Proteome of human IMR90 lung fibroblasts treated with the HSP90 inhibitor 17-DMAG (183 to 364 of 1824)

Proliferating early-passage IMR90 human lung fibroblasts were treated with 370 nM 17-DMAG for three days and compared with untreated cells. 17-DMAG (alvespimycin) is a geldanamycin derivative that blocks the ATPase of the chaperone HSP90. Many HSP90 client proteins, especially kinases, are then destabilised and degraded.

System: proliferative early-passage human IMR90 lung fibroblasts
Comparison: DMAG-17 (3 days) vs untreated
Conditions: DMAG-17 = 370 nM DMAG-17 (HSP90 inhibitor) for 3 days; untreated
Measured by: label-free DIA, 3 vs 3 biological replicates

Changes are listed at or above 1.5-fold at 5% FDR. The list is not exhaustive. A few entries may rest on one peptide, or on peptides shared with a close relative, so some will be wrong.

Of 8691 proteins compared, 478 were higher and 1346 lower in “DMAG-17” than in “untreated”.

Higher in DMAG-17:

| gene | protein | fold | same direction in | q |
| --- | --- | --- | --- | --- |
| EFEMP1 | EGF-containing fibulin-like extracellular matrix protein 1 | 2.6x | 3/3 | 4e-05 |
| AKR1C2 | Aldo-keto reductase family 1 member C2 | 2.6x | 3/3 | 0.0001 |
| SPARC | SPARC | 2.6x | 3/3 | 6e-07 |
| COLEC12 | Collectin-12 | 2.6x | 3/3 | 0.01 |
| JAM2 | Junctional adhesion molecule B | 2.6x | 3/3 | 1e-05 |
| CLU | Clusterin | 2.6x | 3/3 | 1e-06 |
| PHLDA3 | Pleckstrin homology-like domain family A member 3 | 2.6x | 3/3 | 3e-06 |
| JMY | Junction-mediating and -regulatory protein | 2.6x | 3/3 | 0.0004 |
| AGTR1 | Type-1 angiotensin II receptor | 2.5x | 3/3 | 0.0003 |
| ABHD4 | (Lyso)-N-acylphosphatidylethanolamine lipase | 2.5x | 3/3 | 4e-06 |
| DNAJB4 | DnaJ homolog subfamily B member 4 | 2.5x | 3/3 | 1e-06 |
| HSPB8 | Heat shock protein beta-8 | 2.5x | 3/3 | 7e-07 |
| CKAP2 | Cytoskeleton-associated protein 2 | 2.5x | 3/3 | 2e-06 |
| VAMP4 | Vesicle-associated membrane protein 4 | 2.5x | 3/3 | 0.0003 |
| ISG20 | Interferon-stimulated gene 20 kDa protein | 2.5x | 3/3 | 0.0005 |
| GPAT3 | Glycerol-3-phosphate acyltransferase 3 | 2.5x | 3/3 | 0.0005 |
| HMOX1 | Heme oxygenase 1 | 2.5x | 3/3 | 2e-06 |
| MCC | Colorectal mutant cancer protein | 2.5x | 3/3 | 7e-05 |
| CADM1 | Cell adhesion molecule 1 | 2.5x | 3/3 | 8e-07 |
| ORMDL1 | ORM1-like protein 1 | 2.5x | 3/3 | 0.005 |
| MAGEH1 | Melanoma-associated antigen H1 | 2.5x | 3/3 | 0.0002 |
| PRICKLE1 | Prickle-like protein 1 | 2.5x | 3/3 | 0.001 |
| RNASE6 | Ribonuclease K6 | 2.5x | 2/2 | 0.005 |
| STXBP6 | Syntaxin-binding protein 6 | 2.4x | 3/3 | 1e-05 |
| EFNB2 | Ephrin-B2 | 2.4x | 3/3 | 0.0008 |
| LDB3 | LIM domain-binding protein 3 | 2.4x | 3/3 | 0.006 |
| AMOT | Angiomotin | 2.4x | 3/3 | 0.0001 |
| GFRA1 | GDNF family receptor alpha-1 | 2.4x | 3/3 | 0.0001 |
| IFIT1 | Antiviral innate immune response effector IFIT1 | 2.4x | 3/3 | 8e-06 |
| TMEM119 | Transmembrane protein 119 | 2.4x | 3/3 | 1e-05 |
| MTSS2 | Protein MTSS 2 | 2.4x | 3/3 | 7e-06 |
| LIMA1 | LIM domain and actin-binding protein 1 | 2.4x | 3/3 | 7e-07 |
| SLC6A9 | Sodium- and chloride-dependent glycine transporter 1 | 2.4x | 3/3 | 0.03 |
| HSP90AB4P | Putative heat shock protein HSP 90-beta 4 | 2.4x | 3/3 | 0.002 |
| CCDC149 | Coiled-coil domain-containing protein 149 | 2.4x | 3/3 | 8e-05 |
| ADGRG6 | Adhesion G-protein coupled receptor G6 | 2.4x | 3/3 | 6e-05 |
| GAL3ST4 | Galactose-3-O-sulfotransferase 4 | 2.4x | 3/3 | 0.003 |
| SYNPO | Synaptopodin | 2.4x | 3/3 | 5e-06 |
| FBN2 | Fibrillin-2 | 2.3x | 3/3 | 0.0001 |
| CCDC117 | Coiled-coil domain-containing protein 117 | 2.3x | 3/3 | 0.0005 |
| HSPA1L | Heat shock 70 kDa protein 1-like | 2.3x | 3/3 | 0.0005 |
| NRP2 | Neuropilin-2 | 2.3x | 3/3 | 1e-06 |
| TUFT1 | Tuftelin | 2.3x | 3/3 | 3e-05 |
| IRS1 | Insulin receptor substrate 1 | 2.3x | 3/3 | 4e-06 |
| HSP90AA5P | Putative heat shock protein HSP 90-alpha A5 | 2.3x | 3/3 | 2e-05 |
| NUSAP1 | Nucleolar and spindle-associated protein 1 | 2.3x | 3/3 | 1e-05 |
| GRK3 | G protein-coupled receptor kinase 3 | 2.3x | 3/3 | 0.002 |
| EFCAB14 | EF-hand calcium-binding domain-containing protein 14 | 2.3x | 3/3 | 8e-05 |
| HSP90AA1 | Heat shock protein HSP 90-alpha | 2.2x | 3/3 | 1e-06 |
| MKRN1 | E3 ubiquitin-protein ligase makorin-1 | 2.2x | 3/3 | 0.002 |
| BAG3 | BAG family molecular chaperone regulator 3 | 2.2x | 3/3 | 7e-07 |
| NDRG1 | Protein NDRG1 | 2.2x | 3/3 | 2e-06 |
| ATXN7L3B | Ataxin-7-like protein 3B | 2.2x | 3/3 | 5e-06 |
| AHSA1 | Activator of 90 kDa heat shock protein ATPase homolog 1 | 2.2x | 3/3 | 7e-07 |
| DNAJB1 | DnaJ homolog subfamily B member 1 | 2.2x | 3/3 | 6e-07 |
| PTRHD1 | Putative peptidyl-tRNA hydrolase PTRHD1 | 2.2x | 3/3 | 3e-06 |
| SLC2A12 | Solute carrier family 2, facilitated glucose transporter member 12 | 2.2x | 3/3 | 0.001 |
| PARD3B | Partitioning defective 3 homolog B | 2.2x | 3/3 | 0.0005 |
| FBXO44 | F-box only protein 44 | 2.2x | 3/3 | 0.0002 |
| TSPYL1 | Testis-specific Y-encoded-like protein 1 | 2.2x | 3/3 | 2e-06 |
| LAYN | Layilin | 2.1x | 3/3 | 3e-05 |

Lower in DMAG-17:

| gene | name | fold | same direction in | q |
| --- | --- | --- | --- | --- |
| PMS1 | PMS1 protein homolog 1 | 3.7x | 3/3 | 6e-06 |
| PRRX2 | Paired mesoderm homeobox protein 2 | 3.7x | 3/3 | 0.0001 |
| CDK19 | Cyclin-dependent kinase 19 | 3.7x | 3/3 | 7e-06 |
| GRK2 | Beta-adrenergic receptor kinase 1 | 3.7x | 3/3 | 9e-07 |
| NCAPH2 | Condensin-2 complex subunit H2 | 3.7x | 3/3 | 6e-06 |
| RAD51AP1 | RAD51-associated protein 1 | 3.6x | 3/3 | 0.0005 |
| ERBB2 | Receptor tyrosine-protein kinase erbB-2 | 3.6x | 3/3 | 8e-06 |
| GEM | GTP-binding protein GEM | 3.6x | 3/3 | 4e-06 |
| QRICH1 | Transcriptional regulator QRICH1 | 3.5x | 3/3 | 2e-07 |
| HPS6 | BLOC-2 complex member HPS6 | 3.5x | 3/3 | 2e-07 |
| HDAC6 | Protein deacetylase HDAC6 | 3.5x | 3/3 | 2e-07 |
| FBXO38 | F-box only protein 38 | 3.5x | 3/3 | 3e-06 |
| JAK1 | Tyrosine-protein kinase JAK1 | 3.5x | 3/3 | 1e-06 |
| NAV1 | Neuron navigator 1 | 3.5x | 3/3 | 3e-06 |
| TNK2 | Activated CDC42 kinase 1 | 3.5x | 3/3 | 1e-05 |
| CCNB2 | G2/mitotic-specific cyclin-B2 | 3.5x | 3/3 | 3e-05 |
| WDR41 | WD repeat-containing protein 41 | 3.4x | 2/2 | 0.0002 |
| RTTN | Rotatin | 3.4x | 3/3 | 4e-06 |
| PIK3C2A | Phosphatidylinositol 4-phosphate 3-kinase C2 domain-containing subunit alpha | 3.4x | 3/3 | 7e-07 |
| MINK1 | Misshapen-like kinase 1 | 3.4x | 3/3 | 2e-06 |
| UHRF1 | E3 ubiquitin-protein ligase UHRF1 | 3.4x | 3/3 | 2e-07 |
| CDK4 | Cyclin-dependent kinase 4 | 3.4x | 3/3 | 2e-06 |
| F3 | Tissue factor | 3.4x | 3/3 | 2e-06 |
| PLK1 | Serine/threonine-protein kinase PLK1 | 3.3x | 3/3 | 5e-07 |
| PEX1 | Peroxisomal ATPase PEX1 | 3.3x | 3/3 | 1e-05 |
| SLFN11 | Schlafen family member 11 | 3.3x | 3/3 | 2e-06 |
| LRRC14 | Leucine-rich repeat-containing protein 14 | 3.3x | 3/3 | 1e-06 |
| MYO19 | Unconventional myosin-XIX | 3.3x | 3/3 | 3e-05 |
| MMP1 | Interstitial collagenase | 3.3x | 3/3 | 6e-06 |
| PASK | PAS domain-containing serine/threonine-protein kinase | 3.3x | 3/3 | 0.0002 |
| MYO10 | Unconventional myosin-X | 3.3x | 3/3 | 2e-05 |
| DENND5A | DENN domain-containing protein 5A | 3.3x | 3/3 | 0.0004 |
| IFT122 | Intraflagellar transport protein 122 homolog | 3.3x | 3/3 | 3e-05 |
| SKP2 | S-phase kinase-associated protein 2 | 3.2x | 3/3 | 9e-05 |
| FBXL12 | F-box/LRR-repeat protein 12 | 3.2x | 3/3 | 4e-05 |
| INTS9 | Integrator complex subunit 9 | 3.2x | 3/3 | 2e-05 |
| VRK3 | Serine/threonine-protein kinase VRK3 | 3.2x | 3/3 | 0.0003 |
| PKMYT1 | Membrane-associated tyrosine- and threonine-specific cdc2-inhibitory kinase | 3.2x | 3/3 | 6e-06 |
| UBR3 | E3 ubiquitin-protein ligase UBR3 | 3.2x | 3/3 | 3e-06 |
| PHLDA2 | Pleckstrin homology-like domain family A member 2 | 3.2x | 3/3 | 1e-05 |
| IKBKB | Inhibitor of nuclear factor kappa-B kinase subunit beta | 3.2x | 3/3 | 7e-07 |
| CCDC82 | Coiled-coil domain-containing protein 82 | 3.2x | 3/3 | 0.0003 |
| FBH1 | F-box DNA helicase 1 | 3.2x | 3/3 | 1e-05 |
| BBS2 | BBSome complex member BBS2 | 3.2x | 2/2 | 0.005 |
| INTS11 | Integrator complex subunit 11 | 3.2x | 3/3 | 1e-06 |
| ADAMTS1 | A disintegrin and metalloproteinase with thrombospondin motifs 1 | 3.2x | 3/3 | 1e-06 |
| TRMT2A | tRNA (uracil-5-)-methyltransferase homolog A | 3.2x | 3/3 | 2e-06 |
| ITFG2 | KICSTOR complex protein ITFG2 | 3.2x | 2/2 | 0.0002 |
| MET | Hepatocyte growth factor receptor | 3.1x | 3/3 | 3e-06 |
| PHLPP2 | PH domain leucine-rich repeat-containing protein phosphatase 2 | 3.1x | 2/2 | 0.0005 |
| ARHGEF40 | Rho guanine nucleotide exchange factor 40 | 3.1x | 3/3 | 7e-07 |
| DENND4A | C-myc promoter-binding protein | 3.1x | 2/2 | 0.0002 |
| FBXO9 | F-box only protein 9 | 3.1x | 3/3 | 1e-05 |
| MPG | DNA-3-methyladenine glycosylase | 3.1x | 3/3 | 5e-07 |
| LIMK1 | LIM domain kinase 1 | 3.1x | 2/2 | 3e-05 |
| SLFN5 | Schlafen family member 5 | 3.1x | 3/3 | 2e-06 |
| MAP4K3 | Mitogen-activated protein kinase kinase kinase kinase 3 | 3.1x | 3/3 | 1e-05 |
| TIPIN | TIMELESS-interacting protein | 3.1x | 3/3 | 5e-05 |
| URGCP | Up-regulator of cell proliferation | 3.1x | 3/3 | 1e-06 |
| DYNC2I1 | Cytoplasmic dynein 2 intermediate chain 1 | 3.1x | 2/2 | 0.001 |

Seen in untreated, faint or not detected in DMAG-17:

| gene | protein name | replicates detected |
| --- | --- | --- |
| CLK3 | Dual specificity protein kinase CLK3 | 3/3 |
| WEE1 | Wee1-like protein kinase | 3/3 |
| TTC3 | E3 ubiquitin-protein ligase TTC3 | 3/3 |
| FBXL4 | F-box/LRR-repeat protein 4 | 3/3 |
| DYSF | Dysferlin | 3/3 |
| FANCG | Fanconi anemia group G protein | 3/3 |
| CDC6 | Cell division control protein 6 homolog | 3/3 |
| CNOT6 | CCR4-NOT transcription complex subunit 6 | 3/3 |
| EGR1 | Early growth response protein 1 | 3/3 |
| ACAN | Aggrecan core protein | 3/3 |
| ENC1 | Ectoderm-neural cortex protein 1 | 3/3 |
| KIF18A | Kinesin-like protein KIF18A | 3/3 |
| CUL9 | Cullin-9 | 3/3 |
| SAMD11 | Sterile alpha motif domain-containing protein 11 | 3/3 |
| STC1 | Stanniocalcin-1 | 3/3 |
| EXO1 | Exonuclease 1 | 3/3 |
| NPHP4 | Nephrocystin-4 | 3/3 |
| TRNP1 | TMF-regulated nuclear protein 1 | 3/3 |
| ADCY7 | Adenylate cyclase type 7 | 3/3 |
| ARHGAP11A | Rho GTPase-activating protein 11A | 3/3 |
| ESPL1 | Separin | 3/3 |
| NR2C1 | Nuclear receptor subfamily 2 group C member 1 | 3/3 |
| BBS9 | Protein PTHB1 | 3/3 |
| STIL | SCL-interrupting locus protein | 3/3 |
| TRPA1 | Transient receptor potential cation channel subfamily A member 1 | 3/3 |
| PAQR4 | Progestin and adipoQ receptor family member 4 | 3/3 |
| ENDOV | Endonuclease V | 3/3 |
| ACVR2A | Activin receptor type-2A | 3/3 |
| MCM10 | Protein MCM10 homolog | 3/3 |
| ATRIP | ATR-interacting protein | 3/3 |
| AEN | Apoptosis-enhancing nuclease | 3/3 |
| PRMT2 | Protein arginine N-methyltransferase 2 | 3/3 |
| C8orf88 | Uncharacterized protein C8orf88 | 3/3 |
| NPAS2 | Neuronal PAS domain-containing protein 2 | 3/3 |
| PARP3 | Protein mono-ADP-ribosyltransferase PARP3 | 3/3 |
| IER2 | Immediate early response gene 2 protein | 3/3 |
| FANCM | Fanconi anemia group M protein | 3/3 |
| CDK10 | Cyclin-dependent kinase 10 | 3/3 |
| ESCO2 | N-acetyltransferase ESCO2 | 3/3 |
| RTEL1 | Regulator of telomere elongation helicase 1 | 3/3 |
| PIK3C2B | Phosphatidylinositol 4-phosphate 3-kinase C2 domain-containing subunit beta | 3/3 |
| C11orf24 | Uncharacterized protein C11orf24 | 3/3 |
| TDG | G/T mismatch-specific thymine DNA glycosylase | 3/3 |
| FANCF | Fanconi anemia group F protein | 3/3 |
| LRR1 | Leucine-rich repeat protein 1 | 3/3 |
| DOT1L | Histone-lysine N-methyltransferase, H3 lysine-79 specific | 3/3 |
| PPP1R35 | Protein phosphatase 1 regulatory subunit 35 | 3/3 |
| NRIP3 | Nuclear receptor-interacting protein 3 | 3/3 |
| PPP1R15B | Protein phosphatase 1 regulatory subunit 15B | 3/3 |
| FANCE | Fanconi anemia group E protein | 3/3 |
| GPANK1 | G patch domain and ankyrin repeat-containing protein 1 | 3/3 |
| TTC7A | Tetratricopeptide repeat protein 7A | 3/3 |
| KLF13 | Krueppel-like factor 13 | 3/3 |
| MYSM1 | Deubiquitinase MYSM1 | 3/3 |
| FES | Tyrosine-protein kinase Fes/Fps | 3/3 |
| SLFN12 | Ribonuclease SLFN12 | 3/3 |
| FANCB | Fanconi anemia group B protein | 3/3 |
| PKN3 | Serine/threonine-protein kinase N3 | 3/3 |
| TIGD5 | Tigger transposable element-derived protein 5 | 3/3 |
| MFHAS1 | Malignant fibrous histiocytoma-amplified sequence 1 | 3/3 |
| DONSON | Protein downstream neighbor of Son | 3/3 |